Phosphosite changes with lipid-tethered Siglec-9 glycopolypeptide in LPS-stimulated CMAS-knockout THP-1 macrophages (1 to 267 of 535)

Differentiated THP-1 macrophages lacking CMAS have no surface sialic acid, which is the natural ligand of Siglec receptors. The cells were coated with a lipid-tethered glycopolypeptide that inserts into the plasma membrane and binds the inhibitory receptor Siglec-9 in cis, or given vehicle. They were then stimulated for five minutes with low-dose LPS, which activates TLR4.

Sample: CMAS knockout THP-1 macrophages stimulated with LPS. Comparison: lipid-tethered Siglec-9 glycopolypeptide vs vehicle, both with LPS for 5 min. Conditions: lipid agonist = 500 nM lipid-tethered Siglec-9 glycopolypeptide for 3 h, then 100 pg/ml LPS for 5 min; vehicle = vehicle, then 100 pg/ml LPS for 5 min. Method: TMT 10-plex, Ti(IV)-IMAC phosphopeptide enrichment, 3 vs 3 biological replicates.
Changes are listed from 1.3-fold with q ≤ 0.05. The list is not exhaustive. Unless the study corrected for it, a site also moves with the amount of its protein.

Of 2836 phosphorylation sites tested, 354 were higher and 181 lower in “lipid agonist” than in “vehicle”.

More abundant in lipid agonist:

| Gene | Site | Accession | Protein name | Fold change | Same direction in |
| --- | --- | --- | --- | --- | --- |
| HSPB1 | S15 | P04792 | Heat shock protein beta-1 | 19-fold | 3/3 |
| CDC37 | S300 | Q16543 | Hsp90 co-chaperone Cdc37 | 9.5-fold | 3/3 |
| HMGN1 | S7 | P05114 | Non-histone chromosomal protein HMG-14 | 7-fold | 3/3 |
| HNRNPK | S116 | P61978 | Heterogeneous nuclear ribonucleoprotein K | 5.7-fold | 3/3 |
| HCFC1 | S666 | P51610 | Host cell factor 1 | 5.2-fold | 3/3 |
| AHNAK | S5552 | Q09666 | Neuroblast differentiation-associated protein AHNAK | 4.9-fold | 3/3 |
| ZFP36 | S60 | P26651 | mRNA decay activator protein ZFP36 | 4.9-fold | 3/3 |
| STMN1 | S25 | P16949 | Stathmin | 4.7-fold | 3/3 |
| MTDH | S298 | Q86UE4 | Protein LYRIC | 4.6-fold | 3/3 |
| ARHGAP27 | S638 | Q6ZUM4 | Rho GTPase-activating protein 27 | 4.4-fold | 3/3 |
| MRC2 | S1457 | Q9UBG0 | C-type mannose receptor 2 | 4-fold | 3/3 |
| ZYX | S344 | Q15942 | Zyxin | 4-fold | 3/3 |
| PTPN7 | S143 | P35236 | Tyrosine-protein phosphatase non-receptor type 7 | 4-fold | 3/3 |
| PRRC2C | S2105 | Q9Y520 | Protein PRRC2C | 3.9-fold | 3/3 |
| MARCKSL1 | T148 | P49006 | MARCKS-related protein | 3.9-fold | 3/3 |
| JUN | S63 | P05412 | Transcription factor Jun | 3.9-fold | 3/3 |
| PAK2 | S58 | Q13177 | Serine/threonine-protein kinase PAK 2 | 3.8-fold | 3/3 |
| APOBR | S118 | Q0VD83 | Apolipoprotein B receptor | 3.7-fold | 3/3 |
| STMN1 | S38 | P16949 | Stathmin | 3.7-fold | 3/3 |
| MARCKS | S118 | P29966 | Myristoylated alanine-rich C-kinase substrate | 3.6-fold | 3/3 |
| AHNAK | S4993 | Q09666 | Neuroblast differentiation-associated protein AHNAK | 3.6-fold | 3/3 |
| MAP2K2 | S23 | P36507 | Dual specificity mitogen-activated protein kinase kinase 2 | 3.6-fold | 3/3 |
| FERMT3 | S345 | Q86UX7 | Fermitin family homolog 3 | 3.6-fold | 3/3 |
| SPAG9 | T217 | O60271 | C-Jun-amino-terminal kinase-interacting protein 4 | 3.5-fold | 3/3 |
| MAP7D1 | S70 | Q3KQU3 | MAP7 domain-containing protein 1 | 3.4-fold | 3/3 |
| CCDC88A | S449 | Q3V6T2 | Girdin | 3.3-fold | 3/3 |
| RCSD1 | S68 | Q6JBY9 | CapZ-interacting protein | 3.3-fold | 3/3 |
| CTPS1 | S587 | P17812 | CTP synthase 1 | 3.3-fold | 3/3 |
| EPB41L2 | S598 | O43491 | Band 4.1-like protein 2 | 3.2-fold | 3/3 |
| DGKZ | S705 | Q13574 | Diacylglycerol kinase zeta | 3.2-fold | 3/3 |
| AHNAK | S3426 | Q09666 | Neuroblast differentiation-associated protein AHNAK | 3.2-fold | 3/3 |
| JUND | S90 | P17535 | Transcription factor JunD | 3.2-fold | 3/3 |
| ACIN1 | S710 | Q9UKV3 | Apoptotic chromatin condensation inducer in the nucleus | 3.2-fold | 3/3 |
| ZMPSTE24 | S310 | O75844 | CAAX prenyl protease 1 homolog | 3.2-fold | 3/3 |
| CCT2 | S3 | P78371 | T-complex protein 1 subunit beta | 3.2-fold | 3/3 |
| TOMM22 | S15 | Q9NS69 | Mitochondrial import receptor subunit TOM22 homolog | 3-fold | 3/3 |
| INPP5D | S934 | Q92835 | Phosphatidylinositol 3,4,5-trisphosphate 5-phosphatase 1 | 3-fold | 3/3 |
| KDM3B | S798 | Q7LBC6 | Lysine-specific demethylase 3B | 3-fold | 3/3 |
| PHIP | S1315 | Q8WWQ0 | PH-interacting protein | 3-fold | 3/3 |
| AHNAK | S4908 | Q09666 | Neuroblast differentiation-associated protein AHNAK | 3-fold | 3/3 |
| UBE2J1 | S184 | Q9Y385 | Ubiquitin-conjugating enzyme E2 J1 | 2.9-fold | 3/3 |
| RTN4 | S107 | Q9NQC3 | Reticulon-4 | 2.9-fold | 3/3 |
| RAD23A | S123 | P54725 | UV excision repair protein RAD23 homolog A | 2.9-fold | 3/3 |
| SZRD1 | S107 | Q7Z422 | SUZ RNA-binding domain-containing | 2.9-fold | 3/3 |
| ZC3H11A | S290 | O75152 | Zinc finger CCCH domain-containing protein 11A | 2.8-fold | 3/3 |
| INPP5D | S1102 | Q92835 | Phosphatidylinositol 3,4,5-trisphosphate 5-phosphatase 1 | 2.8-fold | 3/3 |
| VIM | S420 | P08670 | Vimentin | 2.8-fold | 3/3 |
| RCSD1 | S83 | Q6JBY9 | CapZ-interacting protein | 2.7-fold | 3/3 |
| TRIM24 | S1042 | O15164 | Transcription intermediary factor 1-alpha | 2.7-fold | 3/3 |
| RASAL2 | S663 | Q9UJF2 | Ras GTPase-activating protein nGAP | 2.7-fold | 3/3 |
| GRK2 | S670 | P25098 | Beta-adrenergic receptor kinase 1 | 2.7-fold | 3/3 |
| TNS3 | S1149 | Q68CZ2 | Tensin-3 | 2.7-fold | 3/3 |
| PNN | S66 | Q9H307 | Pinin | 2.6-fold | 3/3 |
| PPP1R18 | S224 | Q6NYC8 | Phostensin | 2.6-fold | 3/3 |
| DENND1C | S619 | Q8IV53 | DENN domain-containing protein 1C | 2.6-fold | 3/3 |
| CAMK1 | T339 | Q14012 | Calcium/calmodulin-dependent protein kinase type 1 | 2.6-fold | 3/3 |
| CDV3 | S8 | Q9UKY7 | Protein CDV3 homolog | 2.6-fold | 3/3 |
| ZC3HC1 | S335 | Q86WB0 | Zinc finger C3HC-type protein 1 | 2.6-fold | 3/3 |
| MTSS1 | T620 | O43312 | Protein MTSS 1 | 2.6-fold | 3/3 |
| GORASP2 | T222 | Q9H8Y8 | Golgi reassembly-stacking protein 2 | 2.6-fold | 3/3 |
| ARHGAP1 | S51 | Q07960 | Rho GTPase-activating protein 1 | 2.6-fold | 3/3 |
| DDX17 | S64 | Q92841 | Probable ATP-dependent RNA helicase DDX17 | 2.6-fold | 3/3 |
| ARHGAP25 | S533 | P42331 | Rho GTPase-activating protein 25 | 2.5-fold | 3/3 |
| SPAG9 | T292 | O60271 | C-Jun-amino-terminal kinase-interacting protein 4 | 2.5-fold | 3/3 |
| TRIM28 | S594 | Q13263 | Transcription intermediary factor 1-beta | 2.5-fold | 3/3 |
| TANK | S225 | Q92844 | TRAF family member-associated NF-kappa-B activator | 2.5-fold | 3/3 |
| PPP1R12A | S299 | O14974 | Protein phosphatase 1 regulatory subunit 12A | 2.5-fold | 3/3 |
| AKAP13 | S2709 | Q12802 | A-kinase anchor protein 13 | 2.4-fold | 3/3 |
| BIRC6 | S490 | Q9NR09 | Dual E2 ubiquitin-conjugating enzyme/E3 ubiquitin-protein ligase BIRC6 | 2.4-fold | 3/3 |
| EDC4 | S486 | Q6P2E9 | Enhancer of mRNA-decapping protein 4 | 2.4-fold | 3/3 |
| NUP153 | S614 | P49790 | Nuclear pore complex protein Nup153 | 2.4-fold | 3/3 |
| SDCBP | S6 | O00560 | Syntenin-1 | 2.4-fold | 3/3 |
| NCF2 | S312 | P19878 | Neutrophil cytosol factor 2 | 2.4-fold | 3/3 |
| NBEAL2 | T1867 | Q6ZNJ1 | Neurobeachin-like protein 2 | 2.4-fold | 3/3 |
| VAV3 | S786 | Q9UKW4 | Guanine nucleotide exchange factor VAV3 | 2.4-fold | 3/3 |
| TSC2 | S1364 | P49815 | Tuberin | 2.4-fold | 3/3 |
| STK26 | S4 | Q9P289 | Serine/threonine-protein kinase 26 | 2.4-fold | 3/3 |
| PCM1 | S93 | Q15154 | Pericentriolar material 1 protein | 2.4-fold | 3/3 |
| RTN4 | S111 | Q9NQC3 | Reticulon-4 | 2.3-fold | 3/3 |
| KDM3B | S289 | Q7LBC6 | Lysine-specific demethylase 3B | 2.3-fold | 3/3 |
| TBC1D10B | S707 | Q4KMP7 | TBC1 domain family member 10B | 2.3-fold | 3/3 |
| PSMD1 | T273 | Q99460 | 26S proteasome non-ATPase regulatory subunit 1 | 2.3-fold | 3/3 |
| TACC1 | S153 | O75410 | Transforming acidic coiled-coil-containing protein 1 | 2.3-fold | 3/3 |
| ADAR | T601 | P55265 | Double-stranded RNA-specific adenosine deaminase | 2.3-fold | 3/3 |
| AHNAK | S2397 | Q09666 | Neuroblast differentiation-associated protein AHNAK | 2.3-fold | 3/3 |
| UBAP1 | S146 | Q9NZ09 | Ubiquitin-associated protein 1 | 2.3-fold | 3/3 |
| RCSD1 | S82 | Q6JBY9 | CapZ-interacting protein | 2.3-fold | 3/3 |
| MYO9B | S1281 | Q13459 | Unconventional myosin-IXb | 2.3-fold | 3/3 |
| FOXO3 | S413 | O43524 | Forkhead box protein O3 | 2.3-fold | 3/3 |
| RAD23A | S125 | P54725 | UV excision repair protein RAD23 homolog A | 2.3-fold | 3/3 |
| DOCK2 | S1685 | Q92608 | Dedicator of cytokinesis protein 2 | 2.3-fold | 3/3 |
| DLGAP4 | S763 | Q9Y2H0 | Disks large-associated protein 4 | 2.3-fold | 3/3 |
| DDX42 | S754 | Q86XP3 | ATP-dependent RNA helicase DDX42 | 2.2-fold | 3/3 |
| CORO1A | T424 | P31146 | Coronin-1A | 2.2-fold | 3/3 |
| CAST | S243 | P20810 | Calpastatin | 2.2-fold | 3/3 |
| PPME1 | S243 | Q9Y570 | Protein phosphatase methylesterase 1 | 2.2-fold | 3/3 |
| ARHGEF2 | S645 | Q92974 | Rho guanine nucleotide exchange factor 2 | 2.2-fold | 3/3 |
| AHNAK | S5110 | Q09666 | Neuroblast differentiation-associated protein AHNAK | 2.2-fold | 3/3 |
| PXN | S106 | P49023 | Paxillin | 2.2-fold | 3/3 |
| LYST | S2149 | Q99698 | Lysosomal-trafficking regulator | 2.2-fold | 3/3 |
| LCP1 | S7 | P13796 | Plastin-2 | 2.1-fold | 3/3 |
| CLTA | S105 | P09496 | Clathrin light chain A | 2.1-fold | 3/3 |
| XRCC1 | S266 | P18887 | DNA repair protein XRCC1 | 2.1-fold | 3/3 |
| TNS3 | S660 | Q68CZ2 | Tensin-3 | 2.1-fold | 3/3 |
| GOLGA3 | S465 | Q08378 | Golgin subfamily A member 3 | 2.1-fold | 3/3 |
| FKBP15 | S1024 | Q5T1M5 | FK506-binding protein 15 | 2.1-fold | 3/3 |
| IKBKB | S675 | O14920 | Inhibitor of nuclear factor kappa-B kinase subunit beta | 2.1-fold | 3/3 |
| TOM1 | S160 | O60784 | Target of Myb1 membrane trafficking protein | 2.1-fold | 3/3 |
| ILF3 | T592 | Q12906 | Interleukin enhancer-binding factor 3 | 2.1-fold | 3/3 |
| AKAP1 | S151 | Q92667 | A-kinase anchor protein 1, mitochondrial | 2.1-fold | 3/3 |
| MON2 | T1187 | Q7Z3U7 | Protein MON2 homolog | 2.1-fold | 3/3 |
| ARHGEF2 | S932 | Q92974 | Rho guanine nucleotide exchange factor 2 | 2.1-fold | 3/3 |
| THOC5 | T328 | Q13769 | THO complex subunit 5 | 2.1-fold | 3/3 |
| NMT1 | S83 | P30419 | Glycylpeptide N-tetradecanoyltransferase 1 | 2.1-fold | 3/3 |
| TNS3 | S850 | Q68CZ2 | Tensin-3 | 2.1-fold | 3/3 |
| TACC3 | S434 | Q9Y6A5 | Transforming acidic coiled-coil-containing protein 3 | 2.1-fold | 3/3 |
| TOM1 | S462 | O60784 | Target of Myb1 membrane trafficking protein | 2-fold | 3/3 |
| DENND4C | S1225 | Q5VZ89 | DENN domain-containing protein 4C | 2-fold | 3/3 |
| FGD3 | S56 | Q5JSP0 | FYVE, RhoGEF and PH domain-containing protein 3 | 2-fold | 3/3 |
| UBA1 | S13 | P22314 | Ubiquitin-like modifier-activating enzyme 1 | 2-fold | 3/3 |
| TP53BP2 | S556 | Q13625 | Apoptosis-stimulating of p53 protein 2 | 2-fold | 3/3 |
| APOBR | S939 | Q0VD83 | Apolipoprotein B receptor | 2-fold | 3/3 |
| PRRC2C | S2013 | Q9Y520 | Protein PRRC2C | 2-fold | 3/3 |
| RAD23B | S160 | P54727 | UV excision repair protein RAD23 homolog B | 2-fold | 3/3 |
| TOR1AIP1 | S315 | Q5JTV8 | Torsin-1A-interacting protein 1 | 2-fold | 3/3 |
| LSM14A | S178 | Q8ND56 | Protein LSM14 homolog A | 2-fold | 3/3 |
| ARHGAP1 | S27 | Q07960 | Rho GTPase-activating protein 1 | 2-fold | 3/3 |
| ZYX | S267 | Q15942 | Zyxin | 2-fold | 3/3 |
| SON | S94 | P18583 | Protein SON | 2-fold | 3/3 |
| MATR3 | S188 | P43243 | Matrin-3 | 2-fold | 3/3 |
| PSMA5 | S56 | P28066 | Proteasome subunit alpha type-5 | 2-fold | 3/3 |
| CBL | S669 | P22681 | E3 ubiquitin-protein ligase CBL | 2-fold | 3/3 |
| TOM1 | S355 | O60784 | Target of Myb1 membrane trafficking protein | 1.9-fold | 3/3 |
| HIRA | S661 | P54198 | Protein HIRA | 1.9-fold | 3/3 |

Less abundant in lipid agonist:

| Gene | Site | Accession | Protein name | Fold change | Same direction in |
| --- | --- | --- | --- | --- | --- |
| SERF2 | S21 | P84101 | Small EDRK-rich factor 2 | 3.8-fold | 3/3 |
| ROCK1 | S1341 | Q13464 | Rho-associated protein kinase 1 | 2.8-fold | 3/3 |
| EIF4G2 | T508 | P78344 | Eukaryotic translation initiation factor 4 gamma 2 | 2.5-fold | 3/3 |
| RALBP1 | S29 | Q15311 | RalA-binding protein 1 | 2.4-fold | 3/3 |
| CAP1 | S308 | Q01518 | Adenylyl cyclase-associated protein 1 | 2.3-fold | 3/3 |
| SUN2 | S38 | Q9UH99 | SUN domain-containing protein 2 | 2.3-fold | 3/3 |
| EEF2 | T57 | P13639 | Elongation factor 2 | 2.3-fold | 3/3 |
| LYST | S2152 | Q99698 | Lysosomal-trafficking regulator | 2.2-fold | 3/3 |
| SRRM2 | S783 | Q9UQ35 | Serine/arginine repetitive matrix protein 2 | 2.2-fold | 3/3 |
| BIN2 | S444 | Q9UBW5 | Bridging integrator 2 | 2.2-fold | 3/3 |
| NCL | T121 | P19338 | Nucleolin | 2.1-fold | 3/3 |
| ANKS1A | S647 | Q92625 | Ankyrin repeat and SAM domain-containing protein 1A | 2.1-fold | 3/3 |
| ASAP1 | S839 | Q9ULH1 | Arf-GAP with SH3 domain, ANK repeat and PH domain-containing protein 1 | 2.1-fold | 3/3 |
| MAP4K4 | S900 | O95819 | Mitogen-activated protein kinase kinase kinase kinase 4 | 2-fold | 3/3 |
| THRAP3 | S919 | Q9Y2W1 | Thyroid hormone receptor-associated protein 3 | 2-fold | 3/3 |
| PRKCD | T507 | Q05655 | Protein kinase C delta type | 2-fold | 3/3 |
| IKZF1 | S389 | Q13422 | DNA-binding protein Ikaros | 2-fold | 2/2 |
| KAT7 | S57 | O95251 | Histone acetyltransferase KAT7 | 2-fold | 3/3 |
| CTTNBP2NL | S568 | Q9P2B4 | CTTNBP2 N-terminal-like protein | 2-fold | 3/3 |
| ATXN2L | S339 | Q8WWM7 | Ataxin-2-like protein | 1.9-fold | 3/3 |
| STIM1 | S575 | Q13586 | Stromal interaction molecule 1 | 1.9-fold | 3/3 |
| AGFG1 | S181 | P52594 | Arf-GAP domain and FG repeat-containing protein 1 | 1.9-fold | 3/3 |
| MTA1 | T564 | Q13330 | Metastasis-associated protein MTA1 | 1.9-fold | 3/3 |
| SRRM2 | S1444 | Q9UQ35 | Serine/arginine repetitive matrix protein 2 | 1.9-fold | 3/3 |
| FXR1 | S409 | P51114 | RNA-binding protein FXR1 | 1.9-fold | 3/3 |
| NPM1 | T199 | P06748 | Nucleophosmin | 1.8-fold | 3/3 |
| MAP1S | S731 | Q66K74 | Microtubule-associated protein 1S | 1.8-fold | 3/3 |
| RHBDF2 | S325 | Q6PJF5 | Inactive rhomboid protein 2 | 1.8-fold | 3/3 |
| METTL3 | S50 | Q86U44 | N(6)-adenosine-methyltransferase catalytic subunit METTL3 | 1.8-fold | 3/3 |
| RBL1 | S650 | P28749 | Retinoblastoma-like protein 1 | 1.8-fold | 3/3 |
| TBC1D10B | S687 | Q4KMP7 | TBC1 domain family member 10B | 1.8-fold | 3/3 |
| EVL | T343 | Q9UI08 | Ena/VASP-like protein | 1.8-fold | 3/3 |
| TASOR | S979 | Q9UK61 | Protein TASOR | 1.8-fold | 3/3 |
| RANBP2 | S1456 | P49792 | E3 SUMO-protein ligase RanBP2 | 1.8-fold | 3/3 |
| DBNL | S269 | Q9UJU6 | Drebrin-like protein | 1.8-fold | 3/3 |
| LMNB1 | S404 | P20700 | Lamin-B1 | 1.8-fold | 3/3 |
| HMGA1 | T53 | P17096 | High mobility group protein HMG-I/HMG-Y | 1.8-fold | 3/3 |
| LMNA | S429 | P02545 | Prelamin-A/C | 1.8-fold | 3/3 |
| EVL | S345 | Q9UI08 | Ena/VASP-like protein | 1.8-fold | 3/3 |
| CAMK1 | T177 | Q14012 | Calcium/calmodulin-dependent protein kinase type 1 | 1.8-fold | 3/3 |
| RASGRP2 | S576 | Q7LDG7 | RAS guanyl-releasing protein 2 | 1.7-fold | 3/3 |
| NELFE | S353 | P18615 | Negative elongation factor E | 1.7-fold | 3/3 |
| ARFGEF2 | S227 | Q9Y6D5 | Brefeldin A-inhibited guanine nucleotide-exchange protein 2 | 1.7-fold | 3/3 |
| CDC20 | T106 | Q12834 | Cell division cycle protein 20 homolog | 1.7-fold | 3/3 |
| SPP1 | S291 | P10451 | Osteopontin | 1.7-fold | 3/3 |
| MAP7D1 | S399 | Q3KQU3 | MAP7 domain-containing protein 1 | 1.7-fold | 3/3 |
| LARP1 | T526 | Q6PKG0 | La-related protein 1 | 1.7-fold | 3/3 |
| DOCK2 | S1731 | Q92608 | Dedicator of cytokinesis protein 2 | 1.7-fold | 3/3 |
| MYO18A | S728 | Q92614 | Unconventional myosin-XVIIIa | 1.6-fold | 3/3 |
| REPS1 | S540 | Q96D71 | RalBP1-associated Eps domain-containing protein 1 | 1.6-fold | 3/3 |
| RPL24 | T83 | P83731 | Large ribosomal subunit protein eL24 | 1.6-fold | 3/3 |
| GOLPH3 | S35 | Q9H4A6 | Golgi phosphoprotein 3 | 1.6-fold | 3/3 |
| PRRC2A | T782 | P48634 | Protein PRRC2A | 1.6-fold | 3/3 |
| UBA1 | S4 | P22314 | Ubiquitin-like modifier-activating enzyme 1 | 1.6-fold | 3/3 |
| PSD4 | S143 | Q8NDX1 | PH and SEC7 domain-containing protein 4 | 1.6-fold | 3/3 |
| CCDC88B | S1408 | A6NC98 | Coiled-coil domain-containing protein 88B | 1.6-fold | 3/3 |
| IKBKB | S672 | O14920 | Inhibitor of nuclear factor kappa-B kinase subunit beta | 1.6-fold | 3/3 |
| SLC4A7 | S55 | Q9Y6M7 | Sodium bicarbonate cotransporter 3 | 1.6-fold | 3/3 |
| XRCC1 | S241 | P18887 | DNA repair protein XRCC1 | 1.6-fold | 3/3 |
| SH3KBP1 | S587 | Q96B97 | SH3 domain-containing kinase-binding protein 1 | 1.6-fold | 3/3 |
| USP14 | S394 | P54578 | Ubiquitin carboxyl-terminal hydrolase 14 | 1.6-fold | 3/3 |
| TEX2 | S266 | Q8IWB9 | Testis-expressed protein 2 | 1.6-fold | 3/3 |
| PABIR1 | S189 | Q96E09 | PPP2R1A-PPP2R2A-interacting phosphatase regulator 1 | 1.6-fold | 3/3 |
| RBM25 | S677 | P49756 | RNA-binding protein 25 | 1.6-fold | 3/3 |
| LSM14A | S182 | Q8ND56 | Protein LSM14 homolog A | 1.6-fold | 3/3 |
| EGLN1 | S125 | Q9GZT9 | Egl nine homolog 1 | 1.6-fold | 3/3 |
| PNN | S100 | Q9H307 | Pinin | 1.6-fold | 3/3 |
| SRRM2 | S1014 | Q9UQ35 | Serine/arginine repetitive matrix protein 2 | 1.6-fold | 3/3 |
| TBC1D5 | S43 | Q92609 | TBC1 domain family member 5 | 1.5-fold | 3/3 |
| STK10 | T185 | O94804 | Serine/threonine-protein kinase 10 | 1.5-fold | 3/3 |
| SPN | T341 | P16150 | Leukosialin | 1.5-fold | 3/3 |
| RASA3 | S90 | Q14644 | Ras GTPase-activating protein 3 | 1.5-fold | 3/3 |
| RCSD1 | S108 | Q6JBY9 | CapZ-interacting protein | 1.5-fold | 3/3 |
| SQSTM1 | T269 | Q13501 | Sequestosome-1 | 1.5-fold | 3/3 |
| SYMPK | S1259 | Q92797 | Symplekin | 1.5-fold | 3/3 |
| SYMPK | T1257 | Q92797 | Symplekin | 1.5-fold | 3/3 |
| STK10 | S13 | O94804 | Serine/threonine-protein kinase 10 | 1.5-fold | 3/3 |
| DNTTIP1 | S161 | Q9H147 | Deoxynucleotidyltransferase terminal-interacting protein 1 | 1.5-fold | 3/3 |
| HSF1 | S303 | Q00613 | Heat shock factor protein 1 | 1.5-fold | 3/3 |
| SSR1 | S268 | P43307 | Translocon-associated protein subunit alpha | 1.5-fold | 3/3 |
| WIZ | S1017 | O95785 | Protein Wiz | 1.5-fold | 3/3 |
| ATP13A3 | S176 | Q9H7F0 | Polyamine-transporting ATPase 13A3 | 1.5-fold | 3/3 |
| ZC3H13 | S1292 | Q5T200 | Zinc finger CCCH domain-containing protein 13 | 1.5-fold | 3/3 |
| MARCKS | T150 | P29966 | Myristoylated alanine-rich C-kinase substrate | 1.5-fold | 3/3 |
| RCSD1 | S120 | Q6JBY9 | CapZ-interacting protein | 1.5-fold | 3/3 |
| RBL1 | S1041 | P28749 | Retinoblastoma-like protein 1 | 1.5-fold | 3/3 |
| BIN2 | S357 | Q9UBW5 | Bridging integrator 2 | 1.5-fold | 3/3 |
| LMNA | S414 | P02545 | Prelamin-A/C | 1.5-fold | 3/3 |
| RPL14 | S139 | P50914 | Large ribosomal subunit protein eL14 | 1.5-fold | 3/3 |
| ARHGEF2 | S122 | Q92974 | Rho guanine nucleotide exchange factor 2 | 1.5-fold | 3/3 |
| DBNL | T291 | Q9UJU6 | Drebrin-like protein | 1.5-fold | 3/3 |
| NCL | S563 | P19338 | Nucleolin | 1.5-fold | 3/3 |
| CRTC3 | S62 | Q6UUV7 | CREB-regulated transcription coactivator 3 | 1.5-fold | 3/3 |
| GATAD2B | S334 | Q8WXI9 | Transcriptional repressor p66-beta | 1.5-fold | 3/3 |
| MCM4 | S120 | P33991 | DNA replication licensing factor MCM4 | 1.5-fold | 3/3 |
| PRPF38B | S529 | Q5VTL8 | Pre-mRNA-splicing factor 38B | 1.5-fold | 3/3 |
| EIF4G1 | S1147 | Q04637 | Eukaryotic translation initiation factor 4 gamma 1 | 1.5-fold | 3/3 |
| MICAL1 | S810 | Q8TDZ2 | [F-actin]-monooxygenase MICAL1 | 1.5-fold | 3/3 |
| WWP2 | S211 | O00308 | NEDD4-like E3 ubiquitin-protein ligase WWP2 | 1.5-fold | 3/3 |
| CHD8 | S1995 | Q9HCK8 | Chromodomain-helicase-DNA-binding protein 8 | 1.5-fold | 3/3 |
| PRAM1 | S298 | Q96QH2 | PML-RARA-regulated adapter molecule 1 | 1.5-fold | 3/3 |
| OSBPL11 | S181 | Q9BXB4 | Oxysterol-binding protein-related protein 11 | 1.5-fold | 3/3 |
| WDR44 | S403 | Q5JSH3 | WD repeat-containing protein 44 | 1.5-fold | 3/3 |
| SH3BP2 | S427 | P78314 | SH3 domain-binding protein 2 | 1.5-fold | 3/3 |
| TCOF1 | S906 | Q13428 | Treacle protein | 1.5-fold | 3/3 |
| PDLIM2 | S134 | Q96JY6 | PDZ and LIM domain protein 2 | 1.4-fold | 3/3 |
| ARHGAP45 | T12 | Q92619 | Rho GTPase-activating protein 45 | 1.4-fold | 3/3 |
| THRAP3 | S408 | Q9Y2W1 | Thyroid hormone receptor-associated protein 3 | 1.4-fold | 3/3 |
| YLPM1 | S829 | P49750 | YLP motif-containing protein 1 | 1.4-fold | 3/3 |
| MARK2 | S400 | Q7KZI7 | Serine/threonine-protein kinase MARK2 | 1.4-fold | 3/3 |
| SRRM1 | S653 | Q8IYB3 | Serine/arginine repetitive matrix protein 1 | 1.4-fold | 3/3 |
| SCRIB | S1508 | Q14160 | Protein scribble homolog | 1.4-fold | 3/3 |
| SRRM2 | S2398 | Q9UQ35 | Serine/arginine repetitive matrix protein 2 | 1.4-fold | 3/3 |
| SSR1 | T260 | P43307 | Translocon-associated protein subunit alpha | 1.4-fold | 3/3 |
| NIFK | T223 | Q9BYG3 | MKI67 FHA domain-interacting nucleolar phosphoprotein | 1.4-fold | 3/3 |
| YBX1 | S165 | P67809 | Y-box-binding protein 1 | 1.4-fold | 3/3 |
| TBC1D15 | S70 | Q8TC07 | TBC1 domain family member 15 | 1.4-fold | 3/3 |
| KHDRBS1 | S58 | Q07666 | KH domain-containing, RNA-binding, signal transduction-associated protein 1 | 1.4-fold | 3/3 |
| PAK2 | S141 | Q13177 | Serine/threonine-protein kinase PAK 2 | 1.4-fold | 3/3 |
| PPHLN1 | S133 | Q8NEY8 | Periphilin-1 | 1.4-fold | 3/3 |
| RPL23A | S43 | P62750 | Large ribosomal subunit protein uL23 | 1.4-fold | 3/3 |
| PCBP2 | S189 | Q15366 | Poly(rC)-binding protein 2 | 1.4-fold | 3/3 |
| TBC1D1 | S614 | Q86TI0 | TBC1 domain family member 1 | 1.4-fold | 3/3 |
| MTA1 | S576 | Q13330 | Metastasis-associated protein MTA1 | 1.4-fold | 3/3 |
| MAP3K20 | S633 | Q9NYL2 | Mitogen-activated protein kinase kinase kinase 20 | 1.4-fold | 3/3 |
| MTSS1 | S272 | O43312 | Protein MTSS 1 | 1.4-fold | 3/3 |
| IRF2BP2 | S175 | Q7Z5L9 | Interferon regulatory factor 2-binding protein 2 | 1.4-fold | 3/3 |
| SF3B1 | T223 | O75533 | Splicing factor 3B subunit 1 | 1.4-fold | 3/3 |
| EIF4G3 | S230 | O43432 | Eukaryotic translation initiation factor 4 gamma 3 | 1.4-fold | 3/3 |
| CRTC2 | S70 | Q53ET0 | CREB-regulated transcription coactivator 2 | 1.4-fold | 3/3 |
| PRRC2C | T2673 | Q9Y520 | Protein PRRC2C | 1.4-fold | 3/3 |
| CDC20 | T70 | Q12834 | Cell division cycle protein 20 homolog | 1.4-fold | 3/3 |
| LARP1 | S215 | Q6PKG0 | La-related protein 1 | 1.4-fold | 3/3 |

Increases include the MK2 substrates HSPB1 S15 and ZFP36 S60, the JNK site JUN S63, MAP2K2 S23, MARCKS S118 and the stathmin sites S25 and S38, which indicates strong activation of stress-activated kinases. EEF2 T57 and NPM1 T199 are among the decreased sites. These changes belong to the lipid-anchored reagent as a whole, and an effect of membrane insertion itself is not separated from Siglec-9 engagement.